# TG 11:0_18:1_18:2

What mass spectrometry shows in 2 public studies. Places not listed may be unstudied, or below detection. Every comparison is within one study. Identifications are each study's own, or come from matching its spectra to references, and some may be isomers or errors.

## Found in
- brown adipose tissue (Mus musculus)  1 study
- kidney (Mus musculus)  1 study
- white adipose tissue (Mus musculus)  1 study
- adipose tissue (Mus musculus)  1 study